Title: DNA-directed RNA polymerase III subunit RPC7 (POLR3G), Homo sapiens

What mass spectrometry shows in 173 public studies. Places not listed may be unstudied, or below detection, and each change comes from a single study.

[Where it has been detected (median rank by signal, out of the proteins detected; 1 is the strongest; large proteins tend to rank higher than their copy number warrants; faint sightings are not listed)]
* RC-K8 cells | rank 2700 of 7800 (1 study)
* HMy2.C1R cells | rank 3000 of 7700 (1 study)
* pluripotent stem cells | rank 2700 of 5600 (1 study)
* stem cell-derived cerebral organoids | rank 2800 of 5600 (1 study)
* K562 cells | rank 3100 of 7100 (9 studies, middle half 2600 to 4100)
* induced pluripotent stem cells | rank 3300 of 7800 (12 studies, middle half 2800 to 3900)
* Flp-In T-REx 293 cells | rank 3400 of 8300 (1 study)
* Flp-In 293 cells | rank 3300 of 7700 (1 study)
* HD-MB03 cells | rank 2500 of 4300 (2 studies, 1900 to 3100)
* SK-MEL-2 cells | rank 3100 of 6600 (1 study)
* LS174T cells | rank 3000 of 6000 (1 study)
* SUM159PT cells | rank 3200 of 6800 (2 studies, 3100 to 3300)
* lymphoma cell lines | rank 3700 of 9100 (1 study)
* LP-1 cells | rank 3600 of 8100 (1 study)
* HEK293T cells (Homo sapiens with Severe acute respiratory syndrome coronavirus 2) | rank 2900 of 5200 (1 study)
* melanoma cells | rank 3500 of 7400 (1 study)
* HCT116 cells | rank 3600 of 7400 (11 studies, middle half 3200 to 4500)
* MEG-01 cells | rank 3600 of 7400 (1 study)
* SK-MEL-147 cells | rank 3800 of 8000 (1 study)
* PANC-1 cells | rank 3800 of 7800 (3 studies, 3800 to 3900)
* colon cancer cells | rank 3400 of 6100 (1 study)
* A375 cells | rank 3600 of 6800 (7 studies, 1100 to 4300)
* embryonic stem cells | rank 3800 of 7200 (3 studies, 3100 to 4100)
* iPSC-derived cardiomyocyte differentiation culture | rank 2900 of 4400 (1 study)
* HEK293T cells | rank 3800 of 7200 (15 studies, middle half 3200 to 4100)
* cerebral organoids | rank 3300 of 5400 (1 study)
* HEK293 Flp-In cells | rank 4200 of 8400 (1 study)
* BLM cells | rank 4000 of 7700 (1 study)
* SNU-C5 cells (Homo sapiens with Escherichia coli) | rank 4400 of 9100 (1 study)
* trophectoderm-like cells | rank 4300 of 8600 (1 study)
* PC-3 cells | rank 4200 of 8300 (2 studies, 3000 to 5400)
* MCF7 cells | rank 4400 of 8900 (1 study)
* PSN1 cells | rank 4400 of 8900 (1 study)
* SK-MEL-28 cells | rank 4900 of 11000 (1 study)
* H9 embryonic stem cells | rank 3200 of 4600 (1 study)
* SNU-C5 cells | rank 4200 of 8000 (1 study)
* HAP1 cells | rank 4100 of 7600 (5 studies, 3900 to 5900)
* GP2d cells | rank 3900 of 6700 (1 study)
* MEL202 R625G-DEG cells | rank 4300 of 7900 (1 study)
* RKO cells | rank 4100 of 7300 (3 studies, 3600 to 5000)
* KM12 cells | rank 4000 of 6700 (1 study)
* LNCaP cells | rank 4000 of 6500 (2 studies, 3600 to 4400)
* MelJuSo cells | rank 4100 of 6700 (1 study)
* A549 cells | rank 4500 of 8100 (4 studies, 3700 to 6100)
* IMR-90 cells | rank 4700 of 8800 (1 study)
* SW480 cells | rank 4300 of 7400 (2 studies, 4200 to 4500)
* HEK293 cells | rank 4500 of 7700 (15 studies, middle half 3300 to 4900)
* cholangiocytes | rank 4500 of 7500 (1 study)
* embryoid bodies | rank 4400 of 7200 (1 study)
* 293T cells (Homo sapiens with Severe acute respiratory syndrome coronavirus 2) | rank 4500 of 7600 (1 study)
* 293T cells | rank 4500 of 7600 (1 study)
* KM12C cells | rank 4300 of 6800 (1 study)
* 1321N1 cells | rank 5500 of 11000 (1 study)
* blastocyst | rank 4000 of 5800 (1 study)
* MCF10A cells | rank 4500 of 7300 (2 studies, 4200 to 4900)
* SW620 cells | rank 4500 of 7200 (2 studies, 4500 to 4600)
* pancreatic cancer cells | rank 4200 of 6300 (1 study)
* OPM-2 cells | rank 4800 of 8100 (1 study)
* AML cells | rank 4400 of 6600 (1 study)
* NCI-H2030 cells | rank 4900 of 7900 (1 study)
* U937 cells | rank 4700 of 7300 (1 study)
* KM12SM cells | rank 4500 of 6700 (1 study)
* Huh7 cells | rank 5000 of 8200 (5 studies, 3300 to 6500)
* umbilical vein endothelial cells | rank 4500 of 6500 (1 study)
* MIA PaCa-2 cells | rank 5200 of 8600 (1 study)
* Ramos cells | rank 4700 of 6800 (1 study)
* H441 cells | rank 5000 of 7700 (2 studies, 4800 to 5300)
* Huh7 cells (Homo sapiens with Severe acute respiratory syndrome coronavirus 2) | rank 5000 of 7600 (1 study)
* T-REx-293 cells | rank 5400 of 8900 (1 study)
* LS180 cells | rank 6000 of 11000 (1 study)
* HT-29 cells | rank 5100 of 7500 (1 study)
* HepG2 cells | rank 5600 of 8900 (2 studies, 4800 to 6300)
* Jurkat cells | rank 5200 of 7700 (5 studies, 3700 to 6100)
* NCI-H1975 cells | rank 5300 of 7900 (1 study)
* OCI-Ly1 cells | rank 5300 of 7900 (1 study)
* U2OS cells | rank 5500 of 8300 (4 studies, 4400 to 6800)
* MDA-MB-231 cells | rank 5600 of 8600 (2 studies, 5000 to 6300)
* NALM-6 cells | rank 5600 of 8100 (1 study)
* prostate cancer cells | rank 6400 of 9600 (1 study)
* iPSC-derived cardiomyocytes | rank 6800 of 11000 (1 study)
* MDA-MB-468 cells | rank 7100 of 11000 (1 study)

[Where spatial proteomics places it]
* nucleus | NCI-H1568 cells, NCI-H1975 cells, NCI-H727 cells
* cytosol, including cytoskeleton | HCC827 cells

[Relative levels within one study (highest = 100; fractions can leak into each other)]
* pleura cancer cell lines 100, haematopoietic and lymphoid cancer cell lines 76, skin cancer cell lines 59, bone cancer cell lines 47, down to central nervous system cancer cell lines 22
* HCC1569 cells 100, BT-549 cells 67, SK-BR-3 cells 62, LCC2 cells 51, down to MCF7 cells 29
* HCC38 cells 100, SUM149PT cells 73, CAL-51 cells 60, HCC1143 cells 42, down to HCC1419 cells 22
* induced pluripotent stem cells 100, embryoid bodies 36, foreskin fibroblasts 19
* induced pluripotent stem cells 100, RKO cells 75, HT-29 cells 19
* embryonic stem cells 100, embryoid bodies 42, foreskin fibroblasts 27
* A375 cells 100, SK-MEL-3 cells 98, SH-4 cells 71, SK-MEL-1 cells 59, down to RPMI-7951 cells 36
* Jurkat cells 100, A3 cells 90, SEM cells 80, ALL-PO cells 80, down to COG-LL-394h cells 19
* HEK293T cells 100, Jurkat cells 54, CAL-33 cells 28, SK-N-AS cells 27
* HLE cells 100, HLF cells 77, PH5CH hepatocytes 54, HuH-1 cells 43, down to HepG2 cells 27
* SK-MEL-147 cells 100, BLM cells 89, SK-MEL-2 cells 73, NCI-H2030 cells 55, down to MCF7 cells 13
* HLE cells 100, HLF cells 77, PH5CH cells 54, PH5CM-LTb1 cells 47, down to HepG2 cells 27

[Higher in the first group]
* primary B cells isolated from human peripheral blood and cultured; EBV infection (2 days) vs uninfected: 8.1-fold (n=3)
* primary B cells isolated from human peripheral blood and cultured; EBV infection (4 days) vs uninfected: 8.2-fold (n=3)
* primary B cells isolated from human peripheral blood and cultured; EBV infection (7 days) vs uninfected: 8.2-fold (n=3)
* primary B cells isolated from human peripheral blood and cultured; EBV infection (14 days) vs uninfected: 7.5-fold (n=3)
* primary B cells isolated from human peripheral blood and cultured; EBV infection (28 days) vs uninfected: 6.3-fold (n=3)
* human Calu-3 lung adenocarcinoma cells; alpha variant SARS-CoV-2 (7 days) vs not infected: 1.3-fold (n=3)
* patient-derived GNS166 glioma stem cells cultured as adherent neural stem cell cultures; 5 µM FRB44 vs untreated: 2.3-fold (n=4)
* patient-derived GNS166 glioma stem cells cultured as adherent neural stem cell cultures; 5 µM FRB56 vs untreated: 2.5-fold (n=4)
* human HCT116 colorectal cancer cells; BRG1 knockout after 8 months vs early time point: 1.7-fold (n=2)
* human HT-1080 cells; NCGC-6782 (1 µM, 24 h) vs DMSO: 3-fold (n=4)
* human induced pluripotent stem cells 201B7 vs human dermal fibroblasts HDF1388 in culture; iPSC 201B7 vs parental dermal fibroblasts: quantified only in iPSC (n=3)
* human JMSU1 bladder cancer cells; erdafitinib-resistant vs parental: 1.6-fold (n=3)
* early-stage non-small cell lung cancer tumours; squamous cell carcinoma vs adenocarcinoma: 1.4-fold (n=32)
* human SK-N-BE2 neuroblastoma cells expressing Cas9; MPP8 knockout vs non-targeting control: quantified only in MPP8 knockout (n=3)

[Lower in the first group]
* human 22Rv1 prostate cancer cells vs human RWPE-1 benign prostate epithelial cells; 22Rv1 prostate cancer cells vs benign RWPE-1 cells, both in MEM: quantified only in RWPE-1 MEM (n=3)
* human A375 melanoma cells; riboflavin-deficient vs 1 µM riboflavin medium, 144 h: 3.1-fold (n=5)
* human A431 epidermoid carcinoma cells; gefitinib (48 h) vs untreated, both with control siRNA: 1.6-fold (n=3)
* 10-week cortical organoids differentiated from human induced pluripotent stem cells vs human induced pluripotent stem cells (UCLiOO017-A-1 line); cortical organoids (IDMA medium) vs undifferentiated iPSCs: quantified only in iPSC (n=3)
* cultured human cells (FamC set); Torin vs DMSO: 1.4-fold (n=4)
* embryoid bodies differentiated from human hi12 iPSCs vs human hi12 induced pluripotent stem cells; embryoid bodies vs iPSCs: 2.8-fold (n=3)
* embryoid bodies differentiated from human H9 embryonic stem cells vs human H9 embryonic stem cells; embryoid body differentiation vs undifferentiated stem cells: 2.4-fold (n=3)
* embryoid bodies differentiated from human HS980 embryonic stem cells vs human HS980 embryonic stem cells; embryoid body differentiation vs undifferentiated stem cells: 1.8-fold (n=3)
* human GSC456 glioblastoma stem cells; YRDC knockdown vs control knockdown, both in high threonine medium: 1.8-fold (n=4)
* human HCC827 lung adenocarcinoma cells; gefitinib-resistant HCC827/GR vs parental HCC827: quantified only in HCC827 parental (n=3)
* human HEK293 cells grown on galactose medium; HA-tagged Orf9b expression vs mock, in wild-type cells: quantified only in WT mock (n=4)
* human HEK293 cells grown on galactose medium; HA-tagged Orf9b expression vs mock, in TOM70 knockdown cells: quantified only in KD mock (n=4)
* human HEK293T cells; chronic heat stress 39 °C for 1 day vs 37 °C, wild type: 2-fold (n=3)
* human HEK293T cells; chronic heat stress 39 °C for 4 days vs 37 °C, Hsp90α knockout: 2.5-fold (n=3)
* human HEK293T cells; chronic heat stress 39 °C for 4 days vs 37 °C, Hsp90β knockout: 2.7-fold (n=3)
* human HEK293T cells; MG132 vs DMSO in cysteine-free medium: 1.6-fold (n=4)
* human HT-1080 fibrosarcoma cells; RSL3 vs vehicle (DMSO): 1.4-fold (n=3)
* proliferative early-passage human IMR90 lung fibroblasts; DMAG-17 (3 days) vs untreated: 2.2-fold (n=3)
* proliferative early-passage human IMR90 lung fibroblasts; hydrogen peroxide (2 h, lysed 24 h later) vs untreated: quantified only in untreated (n=3)
* induced hepatocytes differentiated from human iPSCs in culture vs human induced pluripotent stem cells; induced hepatocytes vs iPSCs, both control: quantified only in iPSC control (n=5)
* human hiPSC-derived Ngn2-induced neurons vs human hiPSCs; Ngn2-induced neurons (18 days) vs hiPSCs: 20-fold (n=2)
* H9 human embryonic stem cells differentiating into induced neurons by NGN2 induction; day 1 vs day 0 of neuronal differentiation: 2.6-fold (n=2)
* H9 human embryonic stem cells differentiating into induced neurons by NGN2 induction; day 2 vs day 0 of neuronal differentiation: 3.8-fold (n=2)
* H9 human embryonic stem cells differentiating into induced neurons by NGN2 induction; day 4 vs day 0 of neuronal differentiation: 7.5-fold (n=2)
* H9 human embryonic stem cells differentiating into induced neurons by NGN2 induction; day 6 vs day 0 of neuronal differentiation: 9.5-fold (n=2); this study has 3 more such comparisons
* human iPSC-derived cells carrying doxycycline-inducible NGN2, cultured feeder-free; day 7 of neuronal induction vs undifferentiated iPSCs: quantified only in iPSC (n=3)
* human iPSC-derived cells carrying doxycycline-inducible NGN2, cultured feeder-free; day 14 of neuronal induction vs undifferentiated iPSCs: quantified only in iPSC (n=3)
* human induced pluripotent stem cells differentiated into keratinocytes in culture; day 17 of differentiation vs day 0: 6.7-fold (n=5)
* human KOLF2.1J iPSCs differentiated into neurons in culture; day 3 of neuronal differentiation vs undifferentiated iPSCs: 11-fold (n=5)
* human KOLF2.1J iPSCs differentiated into neurons in culture; day 7 of neuronal differentiation vs undifferentiated iPSCs: quantified only in day 0 (n=5)
* human KOLF2.1J iPSCs differentiated into neurons in culture; day 10 of neuronal differentiation vs undifferentiated iPSCs: quantified only in day 0 (n=5)
* human KOLF2.1J iPSCs differentiated into neurons in culture; day 21 of neuronal differentiation vs undifferentiated iPSCs: 1.5-fold (n=5)
* human NGN3-inducible iPSC-derived neurons (NGN3m line) differentiated in culture; day 1 vs day 0 of doxycycline-induced NGN3 differentiation: 2.8-fold (n=3)
* human NGN3-inducible iPSC-derived neurons (NGN3m line) differentiated in culture; day 3 vs day 0 of doxycycline-induced NGN3 differentiation: 4.8-fold (n=3)
* human NGN3-inducible iPSC-derived neurons (NGN3m line) differentiated in culture; day 5 vs day 0 of doxycycline-induced NGN3 differentiation: quantified only in Day 0 (n=3)
* human NGN3-inducible iPSC-derived neurons (NGN3m line) differentiated in culture; day 5 vs day 3 of doxycycline-induced NGN3 differentiation: quantified only in Day 3 (n=3)
* human Ff-I01 iPSCs differentiated into hepatocyte-like cells in 2D culture; day 4 of differentiation vs day 0 iPSCs: 4.1-fold (n=2)
* human Ff-I01 iPSCs differentiated into hepatocyte-like cells in 2D culture; day 7 of differentiation vs day 0 iPSCs: 6.6-fold (n=3)
* human Ff-I01 iPSCs differentiated into hepatocyte-like cells in 2D culture; day 9 of differentiation vs day 0 iPSCs: 8.6-fold (n=3)
* human Ff-I01 iPSCs differentiated into hepatocyte-like cells in 2D culture; day 11 of differentiation vs day 0 iPSCs: 8.3-fold (n=3); this study has 3 more such comparisons
* human LNCaP cells; compound T (48 h) vs DMSO: 1.7-fold (n=3)
* human LUHMES cells differentiated towards neurons in culture; day 15 of differentiation vs day 0, wild type: quantified only in WT day 0 (n=3)
* human MCF7 breast cancer cells; long-term estrogen-deprived (LTED) vs parental, both serum-starved and unstimulated: quantified only in parental 0 min (n=3)
* human MCF7 breast cancer cells; tamoxifen-resistant (TAMR) vs parental, both serum-starved and unstimulated: 1.9-fold (n=3)
* human MCF7 breast cancer cells; long-term estrogen-deprived (LTED) cells in their own estrogen-free medium vs parental cells in normal medium: quantified only in parental (n=3)
* human MCF7 breast cancer cells; tamoxifen-resistant (TAMR) cells with 4-hydroxytamoxifen vs parental cells in normal medium: 2-fold (n=3)
* human MCF7 breast cancer cells; long-term estrogen deprivation vs parental regular medium: 3.7-fold (n=3)
* human MDA-MB-231 breast cancer cells; palbociclib (7 days) vs DMSO, in serum-containing medium: 2.9-fold (n=2)
* human MDA-MB-231 breast cancer cells; palbociclib (7 days) vs DMSO, serum-free medium for the last 24 h: 2-fold (n=3)
* human MDA-MB-231 triple-negative breast cancer cells; radioresistant vs parental (radiosensitive): 1.5-fold (n=3)
* human MP41 uveal melanoma cells expressing Cas9 with a doxycycline-inducible CDS2 sgRNA; doxycycline-induced CDS2 knockout vs DMSO vehicle: 1.4-fold (n=3)
* human OCI-Ly8 diffuse large B cell lymphoma cells; DOT1L inhibitor vs DMSO: 1.7-fold (n=4)
* human OMM2.5 uveal melanoma cells expressing Cas9 with a doxycycline-inducible CDS2 sgRNA; doxycycline-induced CDS2 knockout vs DMSO vehicle: 1.3-fold (n=3)
* human PANC-1 pancreatic cancer cells; RMC-7977 (168 h) vs DMSO: 2.5-fold (n=3)
* human PC3 cells; compound T (48 h) vs DMSO: 1.8-fold (n=3)
* human ReNcell neural stem cells differentiated into neurons; day 3 vs day 0 of neuronal induction, 2D culture: 4.7-fold (n=2)
* human ReNcell neural stem cells differentiated into neurons; day 8 vs day 0 of neuronal induction, 2D culture: 4.5-fold (n=2)
* human ReNcell neural stem cells differentiated into neurons; day 18 vs day 0 of neuronal induction, 2D culture: 4.6-fold (n=2)
* human ReNcell neural stem cells differentiated into neurons; day 3 vs day 0 of neuronal induction, 3D culture: 1.7-fold (n=2)
* human ReNcell neural stem cells differentiated into neurons; day 18 vs day 0 of neuronal induction, 3D culture: 2.3-fold (n=2)
* human SH-SY5Y neuroblastoma cells; differentiation for 10 days vs undifferentiated, wild type: 2.6-fold (n=3)
* human pluripotent stem cells differentiating into cerebral organoids; 1 day vs 0 min of differentiation: 1.4-fold (n=4)
* human pluripotent stem cells differentiating into cerebral organoids; 4 days vs 0 min of differentiation: 2.3-fold (n=4)
* human pluripotent stem cells differentiating into cerebral organoids; 8 days vs 0 min of differentiation: 3-fold (n=4)
* human SW620 colorectal adenocarcinoma cells; Pladienolide B (1.5 nM, 48 h) vs untreated: 1.4-fold (n=3)
* human naive pluripotent stem cells differentiated in 2D culture toward trophectoderm; 2% DMSO vs N2B27 medium without DMSO: 2.2-fold

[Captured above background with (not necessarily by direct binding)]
* streptavidin pull-downs of biotinylated proteins from fixed human cultured cells; XIST RNA FISH+ labeling vs control: quantified only in XIST FISH+ (n=3)
* anti-IGF2BP3 or control IgG immunoprecipitates from human HCT116 cells; anti-IGF2BP3 pull-down vs control IgG, DMSO vehicle: quantified only in IGF2BP3 DMSO (n=3)
* anti-IGF2BP3 or control IgG immunoprecipitates from human HCT116 cells; anti-IGF2BP3 pull-down vs control IgG, tunicamycin: quantified only in IGF2BP3 tunicamycin (n=3)
* anti-IGF2BP3 or control IgG immunoprecipitates from human HCT116 cells; anti-IGF2BP3 pull-down with RNase wash vs control IgG, DMSO vehicle: quantified only in IGF2BP3 DMSO RNase (n=3)
* streptavidin-bead pull-downs from human HEK293T cell lysate; nucleosome pull-down vs empty beads: 47-fold (n=3)
* streptavidin-bead pull-downs from human HEK293T cell lysate; chromatosome (unmodified H1.2) pull-down vs empty beads: 31-fold (n=3)
* nucleic acid affinity pull-downs from lysates of human THP-1 cells; double-stranded ISD vs single-stranded ISD DNA: 17-fold (n=3)
* streptavidin pull-downs from human U2OS Flp-In T-REx cells expressing TurboID fusions, induced with tetracycline for 24 h; TurboID-Δ133p53β pull-down vs TurboID alone: quantified only in Δ133p53β (n=3)
* streptavidin pull-downs from human U2OS Flp-In T-REx cells expressing TurboID fusions, induced with tetracycline for 24 h; TurboID-Δ40p53α pull-down vs TurboID alone: quantified only in Δ40p53α (n=3)

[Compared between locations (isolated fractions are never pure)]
* Homo sapiens; fibroblasts vs iPSCs: 5.3-fold lower (n=3)
* Homo sapiens; foreskin fibroblasts vs H9 embryonic stem cells: 3.6-fold lower (n=3)
* Homo sapiens; HepG2 cells vs PH5CH hepatocytes: 2-fold lower (n=3)
* Homo sapiens; HLE cells vs PH5CH hepatocytes: 1.8-fold higher (n=3)
* Homo sapiens; HT-29 cells vs iPSCs: 5.1-fold lower (n=3)

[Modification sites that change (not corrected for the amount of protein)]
* S157 phosphorylation (O15318): human D425 medulloblastoma cells; bFGF (50 ng/ml, 5 min) vs PBS, both with DMSO pretreatment: 2.1-fold lower (n=3)
* S157 phosphorylation (O15318): human D425 medulloblastoma cells; bFGF (50 ng/ml, 5 min) vs PBS, both with C7 pretreatment: 2.2-fold lower (n=2)
* S157 phosphorylation (O15318): human D425 medulloblastoma cells; bFGF (50 ng/ml, 5 min) vs PBS, both with Prostetin pretreatment: 1.8-fold lower (n=3)
* S157 phosphorylation (O15318): human pluripotent stem cells differentiating into cerebral organoids; 1 day vs 0 min of differentiation: 1.5-fold lower (n=4)
* S157 phosphorylation (O15318): human pluripotent stem cells differentiating into cerebral organoids; 4 days vs 0 min of differentiation: 2.5-fold lower (n=4)
* S157 phosphorylation (O15318): human pluripotent stem cells differentiating into cerebral organoids; 8 days vs 0 min of differentiation: 3.9-fold lower (n=4)
* S157 phosphorylation (O15318): human SW837 colorectal cancer cells; MRTX1257 (24 h) vs DMSO: 1.5-fold lower (n=4)
* T133 phosphorylation (O15318): human pluripotent stem cells differentiating into cerebral organoids; 4 days vs 0 min of differentiation: 1.7-fold lower (n=4)
* T133 phosphorylation (O15318): human pluripotent stem cells differentiating into cerebral organoids; 8 days vs 0 min of differentiation: 2.2-fold lower (n=4)